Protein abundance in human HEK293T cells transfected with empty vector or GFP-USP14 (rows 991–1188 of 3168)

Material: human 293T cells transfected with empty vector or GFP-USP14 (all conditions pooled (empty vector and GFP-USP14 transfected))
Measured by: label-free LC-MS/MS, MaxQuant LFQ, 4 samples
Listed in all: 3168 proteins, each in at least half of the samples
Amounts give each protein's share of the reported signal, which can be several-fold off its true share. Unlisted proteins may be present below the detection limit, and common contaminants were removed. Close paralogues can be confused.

HNRNPH2 – Heterogeneous nuclear ribonucleoprotein H2 [0.015%]
PNN – Pinin [0.015%]
SLC25A24 – Mitochondrial adenyl nucleotide antiporter SLC25A24 [0.015%]
XPOT – Exportin-T [0.015%]
PES1 – Pescadillo homolog [0.015%]
UBTF – Nucleolar transcription factor 1 [0.015%]
TWF2 – Twinfilin-2 [0.015%]
NDUFA5 – NADH dehydrogenase [ubiquinone] 1 alpha subcomplex subunit 5 [0.015%]
LSM8 – U6 snRNA-associated Sm-like protein LSm8 [0.015%]
RTN4 – Reticulon-4 [0.015%]
IDH2 – Isocitrate dehydrogenase [NADP], mitochondrial [0.015%]
CYC1 – Cytochrome c1, heme protein, mitochondrial [0.015%]
SGTA – Small glutamine-rich tetratricopeptide repeat-containing protein alpha [0.015%]
COPS3 – COP9 signalosome complex subunit 3 [0.015%]
DYNC1LI1 – Cytoplasmic dynein 1 light intermediate chain 1 [0.015%]
STAG2 – Cohesin subunit SA-2 [0.015%]
PFDN2 – Prefoldin subunit 2 [0.015%]
RRBP1 – Ribosome-binding protein 1 [0.015%]
COX5B – Cytochrome c oxidase subunit 5B, mitochondrial [0.015%]
PEPD – Xaa-Pro dipeptidase [0.015%]
RPL22L1 – Ribosomal protein eL22-like [0.015%]
SAMM50 – Sorting and assembly machinery component 50 homolog [0.015%]
MAT2B – Methionine adenosyltransferase 2 subunit beta [0.015%]
CCAR2 – Cell cycle and apoptosis regulator protein 2 [0.015%]
CISD2 – CDGSH iron-sulfur domain-containing protein 2 [0.015%]
COX6B1 – Cytochrome c oxidase subunit 6B1 [0.015%]
MKI67 – Proliferation marker protein Ki-67 [0.014%]
CELF1 – CUGBP Elav-like family member 1 [0.014%]
POLR2B – DNA-directed RNA polymerase II subunit RPB2 [0.014%]
GFPT1 – Glutamine--fructose-6-phosphate aminotransferase [isomerizing] 1 [0.014%]
MRPL39 – Large ribosomal subunit protein mL39 [0.014%]
DNAJC7 – DnaJ homolog subfamily C member 7 [0.014%]
EIF5 – Eukaryotic translation initiation factor 5 [0.014%]
NOMO1/NOMO3/NOMO2 – BOS complex subunit NOMO1 [0.014%]
NKRF – NF-kappa-B-repressing factor [0.014%]
TIPRL – TIP41-like protein [0.014%]
LARP1 – La-related protein 1 [0.014%]
COPS6 – COP9 signalosome complex subunit 6 [0.014%]
IDE – Insulin-degrading enzyme [0.014%]
TECR – Very-long-chain enoyl-CoA reductase [0.014%]
GABARAPL2 – Gamma-aminobutyric acid receptor-associated protein-like 2 [0.014%]
RALY – RNA-binding protein Raly [0.014%]
GLA – Alpha-galactosidase A [0.014%]
TSNAX – Translin-associated protein X [0.014%]
MYL12A/MYL12B/MYL9 – Myosin regulatory light chain 12A [0.014%]
TSR1 – Pre-rRNA-processing protein TSR1 homolog [0.014%]
B2M – Beta-2-microglobulin [0.014%]
MRTO4 – mRNA turnover protein 4 homolog [0.014%]
BCAS2 – Pre-mRNA-splicing factor SPF27 [0.014%]
PMPCA – Mitochondrial-processing peptidase subunit alpha [0.014%]
UCHL3 – Ubiquitin carboxyl-terminal hydrolase isozyme L3 [0.014%]
MYDGF – Myeloid-derived growth factor [0.014%]
NEDD8 – Ubiquitin-like protein NEDD8 [0.014%]
ZNF326 – DBIRD complex subunit ZNF326 [0.014%]
GPS1 – COP9 signalosome complex subunit 1 [0.014%]
JUP – Junction plakoglobin [0.014%]
PRPF40A – Pre-mRNA-processing factor 40 homolog A [0.014%]
TMED7 – Transmembrane emp24 domain-containing protein 7 [0.014%]
KPNA1 – Importin subunit alpha-5 [0.014%]
UNC45A – Protein unc-45 homolog A [0.014%]
RBM12 – RNA-binding protein 12 [0.014%]
FANCI – Fanconi anemia group I protein [0.014%]
CYFIP1 – Cytoplasmic FMR1-interacting protein 1 [0.014%]
TIMM8A – Mitochondrial import inner membrane translocase subunit Tim8 A [0.014%]
PUM3 – Pumilio homolog 3 [0.014%]
RDX – Radixin [0.014%]
TIAL1 – Nucleolysin TIAR [0.014%]
ARF4 – ADP-ribosylation factor 4 [0.014%]
GAPVD1 – GTPase-activating protein and VPS9 domain-containing protein 1 [0.014%]
SLC1A5 – Neutral amino acid transporter B(0) [0.014%]
SRP14 – Signal recognition particle 14 kDa protein [0.014%]
MTCH2 – Mitochondrial carrier homolog 2 [0.014%]
TMEM43 – Transmembrane protein 43 [0.014%]
NPM3 – Nucleoplasmin-3 [0.013%]
ITM2B – Integral membrane protein 2B [0.013%]
EIF4E – Eukaryotic translation initiation factor 4E [0.013%]
ARPC3 – Actin-related protein 2/3 complex subunit 3 [0.013%]
ATXN10 – Ataxin-10 [0.013%]
MTAP – S-methyl-5'-thioadenosine phosphorylase [0.013%]
NUP50 – Nuclear pore complex protein Nup50 [0.013%]
ZMPSTE24 – CAAX prenyl protease 1 homolog [0.013%]
SNX5 – Sorting nexin-5 [0.013%]
ABCD3 – ATP-binding cassette sub-family D member 3 [0.013%]
NAPA – Alpha-soluble NSF attachment protein [0.013%]
CTBP1 – C-terminal-binding protein 1 [0.013%]
STRBP – Spermatid perinuclear RNA-binding protein [0.013%]
HBS1L – HBS1-like protein [0.013%]
SCO1 – Protein SCO1 homolog, mitochondrial [0.013%]
PRPSAP2 – Phosphoribosyl pyrophosphate synthase-associated protein 2 [0.013%]
NUCB1 – Nucleobindin-1 [0.013%]
ITPA – Inosine triphosphate pyrophosphatase [0.013%]
PDE12 – 2',5'-phosphodiesterase 12 [0.013%]
THOP1 – Thimet oligopeptidase [0.013%]
UBE2K – Ubiquitin-conjugating enzyme E2 K [0.013%]
SRRM1 – Serine/arginine repetitive matrix protein 1 [0.013%]
CD59 – CD59 glycoprotein [0.013%]
FSCN1 – Fascin [0.013%]
GRSF1 – G-rich sequence factor 1 [0.013%]
RAP2C – Ras-related protein Rap-2c [0.013%]
NUP133 – Nuclear pore complex protein Nup133 [0.013%]
LYAR – Cell growth-regulating nucleolar protein [0.013%]
SEH1L – Nucleoporin SEH1 [0.013%]
BZW1 – eIF5-mimic protein 2 [0.013%]
AP3D1 – AP-3 complex subunit delta-1 [0.013%]
RPRD1B – Regulation of nuclear pre-mRNA domain-containing protein 1B [0.013%]
WDR43 – WD repeat-containing protein 43 [0.013%]
SLC25A1 – Tricarboxylate transport protein, mitochondrial [0.013%]
UQCRH/UQCRHL – Cytochrome b-c1 complex subunit 6, mitochondrial [0.013%]
PPM1G – Protein phosphatase 1G [0.013%]
DAP3 – Small ribosomal subunit protein mS29 [0.013%]
UCHL5 – Ubiquitin carboxyl-terminal hydrolase isozyme L5 [0.013%]
SEPTIN11 – Septin-11 [0.013%]
TXNDC17 – Thioredoxin domain-containing protein 17 [0.013%]
TSPAN3 – Tetraspanin-3 [0.013%]
ISOC1 – Isochorismatase domain-containing protein 1 [0.013%]
GRB2 – Growth factor receptor-bound protein 2 [0.013%]
RRS1 – Ribosome biogenesis regulatory protein homolog [0.013%]
METAP2 – Methionine aminopeptidase 2 [0.013%]
UTP4 – U3 small nucleolar RNA-associated protein 4 homolog [0.013%]
SCP2 – Sterol carrier protein 2 [0.013%]
NDUFV1 – NADH dehydrogenase [ubiquinone] flavoprotein 1, mitochondrial [0.013%]
SAR1B – Small COPII coat GTPase SAR1B [0.013%]
NOC2L – Nucleolar complex protein 2 homolog [0.013%]
AP2B1 – AP-2 complex subunit beta [0.012%]
DNMT1 – DNA (cytosine-5)-methyltransferase 1 [0.012%]
SUCLA2 – Succinate--CoA ligase [ADP-forming] subunit beta, mitochondrial [0.012%]
LSM2 – U6 snRNA-associated Sm-like protein LSm2 [0.012%]
TMEM33 – Transmembrane protein 33 [0.012%]
NDUFA9 – NADH dehydrogenase [ubiquinone] 1 alpha subcomplex subunit 9, mitochondrial [0.012%]
PTCD3 – Small ribosomal subunit protein mS39 [0.012%]
FMR1 – Fragile X messenger ribonucleoprotein 1 [0.012%]
MDC1 – Mediator of DNA damage checkpoint protein 1 [0.012%]
HDAC2 – Histone deacetylase 2 [0.012%]
ACP1 – Low molecular weight phosphotyrosine protein phosphatase [0.012%]
CAPN2 – Calpain-2 catalytic subunit [0.012%]
STT3A – Dolichyl-diphosphooligosaccharide--protein glycosyltransferase subunit STT3A [0.012%]
SAFB – Scaffold attachment factor B1 [0.012%]
GATD3 – Glutamine amidotransferase-like class 1 domain-containing protein 3, mitochondrial [0.012%]
PFKM – ATP-dependent 6-phosphofructokinase, muscle type [0.012%]
RPF2 – Ribosome production factor 2 homolog [0.012%]
PREP – Prolyl endopeptidase [0.012%]
RRP1B – Ribosomal RNA processing protein 1 homolog B [0.012%]
ECI2 – Enoyl-CoA delta isomerase 2 [0.012%]
FAM162A – Protein FAM162A [0.012%]
POLR2A – DNA-directed RNA polymerase II subunit RPB1 [0.012%]
BMS1 – Ribosome biogenesis protein BMS1 homolog [0.012%]
ACSL3 – Fatty acid CoA ligase Acsl3 [0.012%]
AHCYL1 – S-adenosylhomocysteine hydrolase-like protein 1 [0.012%]
BANF1 – Barrier-to-autointegration factor [0.012%]
NDUFA10 – NADH dehydrogenase [ubiquinone] 1 alpha subcomplex subunit 10, mitochondrial [0.012%]
ALCAM – CD166 antigen [0.012%]
RFC5 – Replication factor C subunit 5 [0.012%]
NMT1 – Glycylpeptide N-tetradecanoyltransferase 1 [0.012%]
POLDIP2 – Polymerase delta-interacting protein 2 [0.012%]
PPP1CB – Serine/threonine-protein phosphatase PP1-beta catalytic subunit [0.012%]
RCN2 – Reticulocalbin-2 [0.012%]
NAE1 – NEDD8-activating enzyme E1 regulatory subunit [0.012%]
GSTM3 – Glutathione S-transferase Mu 3 [0.012%]
AGL – Glycogen debranching enzyme [0.012%]
CEBPZ – CCAAT/enhancer-binding protein zeta [0.012%]
NUP98 – Nuclear pore complex protein Nup98-Nup96 [0.012%]
RAB21 – Ras-related protein Rab-21 [0.012%]
SCFD1 – Sec1 family domain-containing protein 1 [0.012%]
CTNND1 – Catenin delta-1 [0.012%]
MOGS – Mannosyl-oligosaccharide glucosidase [0.012%]
IGF2BP3 – Insulin-like growth factor 2 mRNA-binding protein 3 [0.012%]
ARL6IP5 – PRA1 family protein 3 [0.012%]
TES – Testin [0.012%]
CDK2 – Cyclin-dependent kinase 2 [0.012%]
PGLS – 6-phosphogluconolactonase [0.012%]
TXNDC12 – Thioredoxin domain-containing protein 12 [0.012%]
HLA-B – HLA class I histocompatibility antigen, B alpha chain [0.012%]
CRYZ – Quinone oxidoreductase [0.012%]
GLG1 – Golgi apparatus protein 1 [0.012%]
POR – NADPH--cytochrome P450 reductase [0.012%]
COX17 – Cytochrome c oxidase copper chaperone [0.012%]
SNRPF – Small nuclear ribonucleoprotein F [0.012%]
EMG1 – Ribosomal RNA small subunit methyltransferase NEP1 [0.012%]
ACAA2 – 3-ketoacyl-CoA thiolase, mitochondrial [0.012%]
MLEC – Malectin [0.012%]
SUCLG2 – Succinate--CoA ligase [GDP-forming] subunit beta, mitochondrial [0.012%]
PSMD9 – 26S proteasome non-ATPase regulatory subunit 9 [0.012%]
MACROH2A2 – Core histone macro-H2A.2 [0.012%]
RBM26 – RNA-binding protein 26 [0.012%]
CLPB – Mitochondrial disaggregase [0.012%]
SON – Protein SON [0.012%]
CPSF1 – Cleavage and polyadenylation specificity factor subunit 1 [0.012%]
CDK4 – Cyclin-dependent kinase 4 [0.012%]
SRPRB – Signal recognition particle receptor subunit beta [0.011%]
PPP5C – Serine/threonine-protein phosphatase 5 [0.011%]
EIF4H – Eukaryotic translation initiation factor 4H [0.011%]
PIN1 – Peptidyl-prolyl cis-trans isomerase NIMA-interacting 1 [0.011%]
PPIH – Peptidyl-prolyl cis-trans isomerase H [0.011%]
GEMIN5 – Gem-associated protein 5 [0.011%]
MRPS22 – Small ribosomal subunit protein mS22 [0.011%]
DIABLO – Diablo IAP-binding mitochondrial protein [0.011%]
CFL2 – Cofilin-2 [0.011%]
NOL11 – Nucleolar protein 11 [0.011%]